Mus musculus Vav1 – Proto-oncogene vav

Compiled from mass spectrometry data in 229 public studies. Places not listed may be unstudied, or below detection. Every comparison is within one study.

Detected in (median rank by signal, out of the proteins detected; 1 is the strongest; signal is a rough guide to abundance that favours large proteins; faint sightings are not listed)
- N9 microglia	#110 of 6300 (1 study)
- Hoxb8-derived neutrophils	#97 of 3900 (1 study)
- bone marrow inflammatory monocytes	#250 of 6700 (1 study)
- Hoxb8 progenitor cells	#280 of 4800 (1 study)
- spinal cord macrophages	#400 of 8400 (1 study)
- bone marrow neutrophils	#280 of 3700 (4 studies, 220 to 610)
- preosteoclasts	#360 of 5600 (1 study)
- thymus	#430 of 7800 (3 studies, 330 to 1100)
- lymph node T cells	#410 of 7000 (1 study)
- induced regulatory T cells	#340 of 3800 (1 study)
- mast cells	#460 of 6600 (1 study)
- AML cells	#450 of 5600 (1 study)
- naive CD4+ T cells	#360 of 3500 (4 studies, 140 to 640)
- bone marrow monocytes	#430 of 4100 (1 study)
- B cells	#530 of 6000 (3 studies, 440 to 660)
- naive CD8+ T cells	#470 of 4700 (2 studies, 410 to 540)
- cultured microglia	#620 of 7000 (1 study)
- lung neutrophils	#470 of 4000 (2 studies, 390 to 560)
- alveolar macrophages	#500 of 4000 (1 study)
- MutuDC cells	#640 of 6400 (1 study)
- dorsal root ganglion macrophages	#350 of 1900 (1 study)
- CD4+ T cells	#680 of 6600 (8 studies, middle half 590 to 1000)
- spleen T cells	#500 of 3300 (1 study)
- blood basophils	#530 of 3700 (1 study)
- spleen B cells	#700 of 5900 (2 studies, 510 to 890)
- activated B cells	#820 of 7800 (2 studies, 490 to 1200)
- microglia	#710 of 5600 (10 studies, middle half 530 to 830)
- T-cell blasts	#620 of 4100 (1 study)
- bone marrow-derived macrophages	#630 of 4300 (12 studies, middle half 570 to 790)
- blood progenitor cells	#920 of 8300 (1 study)
- Th2 cells	#870 of 7200 (2 studies, 660 to 1100)
- IMG microglial cells	#920 of 7700 (2 studies, 720 to 1100)
- CD8+ T cells	#870 of 6500 (15 studies, middle half 690 to 1000)
- bone marrow pro/pre-B cells	#720 of 4200 (1 study)
- cytotoxic T cells	#910 of 6600 (5 studies, 820 to 1200)
- T cells	#800 of 5100 (4 studies, 500 to 1500)
- synovial fluid	#510 of 2000 (1 study)
- natural killer cells	#780 of 4600 (2 studies, 580 to 980)
- blood myeloid cells	#920 of 6000 (1 study)
- γδT17 cells	#940 of 6100 (1 study)
- activated CD4+ T cells	#830 of 4600 (2 studies, 810 to 850)
- tendon	#590 of 2300 (1 study)
- leukemia stem cells	#970 of 6100 (2 studies, 380 to 1600)
- BMA3.1A7 cells	#930 of 5500 (1 study)
- activated splenocytes	#920 of 5000 (1 study)
- bone marrow-derived dendritic cells	#710 of 2900 (2 studies, 590 to 830)
- lineage-negative bone marrow cells	#840 of 4000 (1 study)
- immortalized macrophages	#780 of 3400 (2 studies, 680 to 880)
- Hoxb8-derived macrophages	#950 of 5100 (2 studies, 780 to 1100)
- Th17 cells	#930 of 4600 (2 studies, 340 to 1500)
- J774A.1 cells	#1100 of 5900 (1 study)
- splenic red pulp macrophages	#1100 of 6400 (1 study)
- spleen	#1100 of 6300 (12 studies, middle half 800 to 1500)
- BV-2 cells	#1100 of 6000 (5 studies, 990 to 1200)
- bone marrow-derived macrophages (Mus musculus with Mycobacterium avium)	#680 of 2100 (1 study)
- bone marrow-derived dendritic cells (Mus musculus with Murine coronavirus)	#740 of 2600 (1 study)
- osteoclasts	#870 of 3400 (1 study)
- hematopoietic progenitor cells	#1200 of 6600 (1 study)
- dendritic cells	#360 of 560 (1 study)
- colon tuft cells	#440 of 830 (1 study)
- RAW264.7 cells	#1100 of 5300 (3 studies, 780 to 1600)
- marginal zone B cells	#1200 of 4900 (1 study)
- splenic marginal zone B cells	#1200 of 4900 (1 study)
- peritoneal mast cells	#1200 of 4700 (1 study)
- bone marrow	#1200 of 4400 (4 studies, 790 to 1400)
- cortical astrocytes	#1400 of 6500 (1 study)
- preMegE bone marrow progenitors	#1200 of 4200 (1 study)
- Hoxb8-FL cells	#920 of 2600 (1 study)
- peritoneal exudate cells	#1200 of 4700 (1 study)
- monocytic MDSCs	#790 of 1900 (1 study)
- preCFU-E bone marrow progenitors	#1300 of 4400 (1 study)
- kidney abscess (Mus musculus with Staphylococcus aureus)	#880 of 2100 (1 study)
- small intestine	#1600 of 6900 (1 study)
- immortalized bone marrow-derived macrophages	#1300 of 4400 (5 studies, 650 to 1800)
- inhibitory forebrain neurons	#1200 of 3800 (1 study)
- Ba/F3 cells	#1400 of 4900 (3 studies, 1200 to 2000)
- pre-B cells	#1100 of 3000 (2 studies, 1000 to 1200)
- forearm bone	#1600 of 6400 (1 study)
- calvaria	#1400 of 4600 (1 study)
- pelvis	#1600 of 6100 (1 study)
- RAW264.7 cells (Mus musculus with Streptococcus suis)	#1100 of 2800 (1 study)
- ML-1 cells	#1800 of 7100 (1 study)
- femur	#1700 of 6200 (1 study)
- forebrain	#1900 of 7600 (1 study)
- peritoneal macrophages	#1900 of 6800 (1 study)
- splenic CD4+ T cells	#940 of 1700 (1 study)
- gonadal white adipocytes	#2100 of 7600 (1 study)
- cortical GFP-negative cells	#1800 of 3900 (2 studies, 1700 to 1900)
- liver-recruited macrophages	#2000 of 4600 (1 study)
- activated T cells	#1500 of 2300 (1 study)
- ovary	#2400 of 5900 (1 study)
- lung	#2900 of 6300 (13 studies, middle half 2500 to 4400)
- colon	#2900 of 6100 (6 studies, 1900 to 6000)
- colon (Mus musculus with Citrobacter rodentium)	#2500 of 4700 (1 study)
- lung tumor	#2800 of 5500 (1 study)
- fetal liver HSPCs	#2500 of 3800 (1 study)
- visceral adipose tissue	#3900 of 8700 (1 study)
- ileum	#3300 of 6100 (1 study)
- liver	#3800 of 6800 (15 studies, middle half 3300 to 4400)
- liver sinusoidal endothelial cells	#3800 of 6500 (1 study)
- Paneth cells (Mus musculus with Salmonella enterica)	#3200 of 4600 (1 study)
- embryonic fibroblasts	#4000 of 6500 (2 studies, 2300 to 5700)
- cerebral cortex	#4200 of 6800 (1 study)
- prefrontal cortex	#4000 of 6200 (1 study)
- colon epithelial cells	#4500 of 7700 (1 study)
- intestine	#4100 of 6200 (2 studies, 2900 to 5200)
- adipose tissue	#4200 of 6500 (1 study)
- subcutaneous adipose tissue	#4900 of 8700 (1 study)
- jejunum	#4700 of 7600 (2 studies, 3500 to 5800)
- brain	#4300 of 6400 (4 studies, 3100 to 5900)
- diaphragm	#4300 of 6100 (1 study)
- striatum	#5200 of 8800 (1 study)
- brown adipose tissue	#5300 of 7900 (1 study)

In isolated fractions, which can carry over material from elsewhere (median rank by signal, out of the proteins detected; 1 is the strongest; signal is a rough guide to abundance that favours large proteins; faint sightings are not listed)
- brain, extracellular vesicles	#340 of 3700 (1 study)
- bone marrow, cytoplasm	#480 of 7300 (1 study)
- bone marrow neutrophils, neutrophil extracellular traps	#430 of 4600 (1 study)
- T-cell blasts, T-cell immunological synaptosomes	#430 of 3300 (1 study)
- bone marrow neutrophils, neutrophil extracellular traps (Mus musculus with SFTS virus)	#650 of 4200 (1 study)
- induced regulatory T cells, cell surface	#560 of 2400 (1 study)
- spleen, integral membranes	#630 of 2200 (1 study)
- MH-S cells, extracellular vesicles	#900 of 4300 (1 study)
- T-cell blasts, exosomes	#820 of 3100 (1 study)
- bone marrow, membranes	#2000 of 8500 (1 study)
- gonadal white adipocytes, culture medium	#2100 of 6900 (1 study)

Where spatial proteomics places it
- cytosol	RAW264.7 cells

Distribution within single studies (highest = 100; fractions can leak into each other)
- thymus 100, spleen 71, lung 45
- cultured microglia 100, microglia 79, BV-2 cells 38
- bone marrow 100, spleen 89, subcutaneous white adipose tissue 24, lung 21, down to brain 12

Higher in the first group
- lysolecithin lesion at 7 dpi vs no injection [corpus callosum of mice]: quantified only in 7 dpi (n=4)
- lysolecithin lesion at 14 dpi vs no injection [corpus callosum of mice]: quantified only in 14 dpi (n=5)
- treated vs untreated [distal colon of mice]: 2.3-fold (n=8)
- spared nerve injury vs sham, 7 days after surgery [L3-5 dorsal root ganglia of 12-week-old male mice]: 1.5-fold (n=6)
- spared nerve injury vs sham, 10 days after surgery [L3-5 dorsal root ganglia of 4-week-old male mice]: 1.5-fold (n=6)
- spared nerve injury vs sham, 10 days after surgery [L3-5 dorsal root ganglia of 12-week-old female mice]: 1.5-fold (n=6)
- spared nerve injury vs sham, 14 days after surgery [L3-5 dorsal root ganglia of 4-week-old female mice]: 1.6-fold (n=5)
- day 4 neutrophils vs day 0 progenitors, control cells [neutrophils differentiated from mouse Hoxb8 cells for 4 days vs mouse Hoxb8 cell-derived progenitors, before differentiation]: 3.3-fold (n=3)
- Pam3CSK4 (100 ng/mL, 6 h) vs untreated [immortalized bone-marrow-derived macrophages from mice]: 1.6-fold (n=3)
- liver-specific Uox knockout vs control [kidney of mice with hepatocyte-specific Uox deletion and control mice]: 3.5-fold (n=6)
- CDAHFD vs regular chow [liver of mice]: 1.7-fold (n=6)
- CCl4 vs olive oil control [liver of male C57BL/6 mice]: 1.6-fold (n=3)
- hepatocyte-specific Atg7 knockout vs control [cytoplasmic fraction of livers from 3-month-old C57BL/6 mice]: 19-fold
- hepatocyte Atg7 knockout with p62 S351A vs control [cytoplasmic fraction of livers from 3-month-old C57BL/6 mice]: 31-fold
- HCC recurrence vs no recurrence [distant normal liver tissue of mice with hepatocellular carcinoma]: 1.8-fold (n=7)
- fast food-mimicking diet vs low-fat diet, both at 22 °C for 24 weeks [liver of adult male mice]: 1.6-fold (n=6)
- bleomycin-induced fibrosis at day 28 vs healthy day 0 [lung tissue of mice]: 1.7-fold (n=4)
- bleomycin (21 days) vs PBS, in wild type [lung of adult C57BL/6J mice]: 1.4-fold (n=3)
- tirapazamine-resistant subline (kept in 5 µM tirapazamine) vs parental line [mouse MH22a hepatoma cells]: 1.3-fold (n=3)
- cerulein-induced acute pancreatitis vs sham [pancreas of mice]: 2.5-fold (n=6)
- treated vs untreated [proximal colon of mice]: 1.9-fold (n=8)
- spared nerve injury vs sham surgery, 7 days after [sciatic nerve of 4-week-old female mice]: 2-fold (n=6)
- spared nerve injury vs sham surgery, 14 days after [sciatic nerve of 4-week-old female mice]: 2-fold (n=5)
- spared nerve injury vs sham surgery, 14 days after [sciatic nerve of 4-week-old male mice]: 2.6-fold (n=6)
- imiquimod with vehicle gel vs vehicle gel only [back skin of adult mice]: 4.6-fold (n=6)
- 4 weeks vs 1 week of age [spleen of C57BL/6J mice]: 2.1-fold (n=10)
- high-fat diet vs control diet [visceral white adipose tissue of adult male C57BL/6 mice]: quantified only in HFD (n=6)

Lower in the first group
- activated vs naive [primary B cells from mouse lymph nodes]: 1.8-fold (n=3)
- anti-CD40 + IL-4 (40 h) vs naive [B cells purified from lymph nodes of adult C57BL/6 mice]: 1.6-fold (n=3)
- anti-IgM + anti-CD40 (40 h) vs naive [B cells purified from lymph nodes of adult C57BL/6 mice]: 1.5-fold (n=3)
- anti-IgM + anti-CD40 + IL-4 (40 h) vs naive [B cells purified from lymph nodes of adult C57BL/6 mice]: 1.8-fold (n=3)
- anti-IgM + IL-4 (40 h) vs naive [B cells purified from lymph nodes of adult C57BL/6 mice]: 1.8-fold (n=3)
- CD3/CD28 stimulation for 48 h vs not stimulated, Foxk1 knockout [CD8+ T cells from wild-type mice]: 1.9-fold (n=4)
- DSS colitis day 80 vs healthy [decellularized extracellular matrix of colon from mice]: 1.6-fold (n=5)
- wild-type C. rodentium-attached cells (6 dpi) vs uninfected [EpCAM+ colonic epithelial cells sorted from distal colon of C57BL/6 mice]: 1.4-fold (n=3)
- C. rodentium-attached vs non-attached cells, wild-type infection at 6 dpi [EpCAM+ colonic epithelial cells sorted from distal colon of C57BL/6 mice]: 1.4-fold (n=3)
- high-fat diet-induced obesity vs chow-fed control [inguinal white adipose tissue of adult male C57BL/6J mice]: 1.7-fold (n=5)
- NPLC0393 vs no NPLC0393, both with CCl4 [liver of male C57BL/6 mice]: 1.3-fold (n=3)
- 4 weeks vs 1 week of age [liver of C57BL/6J mice]: 2.3-fold (n=10)
- cold (5 °C) vs thermoneutral (30 °C), 3 weeks [subcutaneous white adipose tissue of male C57BL/6J mice]: 1.8-fold (n=5)

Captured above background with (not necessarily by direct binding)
- CD6-Strep-tag pull-down vs untagged wild-type control, both treated 300 s with pervanadate [Strep-Tactin pull-downs from long-term expanded primary CD4+ T cells of C57BL/6 mice]: quantified only in CD6 pervanadate (n=9)
- RLTPR-OST pull-down vs untagged wild-type control, pervanadate for 5 min [Strep-Tactin pull-downs from expanded primary mouse CD4+ T cells]: 7.5-fold (n=3)
- RLTPR Q575E-OST pull-down vs untagged wild-type control, pervanadate for 10 min [Strep-Tactin pull-downs from expanded primary mouse CD4+ T cells]: 5.4-fold (n=3)

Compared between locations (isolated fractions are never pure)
- tuft cells vs secretory progenitors and deep crypt secretory cells [Mus musculus]: quantified only in Tuft (n=3)
- GFP-positive interneurons vs GFP-negative cells, both sham [Mus musculus]: 2.6-fold higher (n=6)
- cTECs vs mTECs [Mus musculus]: 1.6-fold lower (n=3)
- abscess vs cortex, 4 days post infection [Mus musculus]: quantified only in Abscess 4 dpi (n=3)
- lung vs kidney [Mus musculus]: quantified only in lung (n=3)
- lung vs liver, ZT7 [Mus musculus nuclear extract]: 3.2-fold higher (n=3)
- lung vs liver, ZT10 [Mus musculus nuclear extract]: 4.2-fold higher (n=3)
- TIS vs parental cell lysate [Mus musculus T-cell blasts]: 2.2-fold higher (n=3)
- exosomes vs parental cell lysate [Mus musculus T-cell blasts]: 1.9-fold lower (n=3)

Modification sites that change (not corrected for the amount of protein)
- S182 phosphorylation (P27870): EPO vs untreated, wild-type JAK2 [mouse Ba/F3 pro-B cells expressing JAK2]: 2.6-fold higher (n=4)
- S182 phosphorylation (P27870): ruxolitinib and EPO vs EPO alone, wild-type JAK2 [mouse Ba/F3 pro-B cells expressing JAK2]: quantified only in WT EPO (n=4)
- S285 phosphorylation (P27870): ruxolitinib and EPO vs EPO alone, wild-type JAK2 [mouse Ba/F3 pro-B cells expressing JAK2]: 2.5-fold lower (n=4)
- S446 phosphorylation (P27870): ruxolitinib and EPO vs EPO alone, wild-type JAK2 [mouse Ba/F3 pro-B cells expressing JAK2]: 4.4-fold lower (n=4)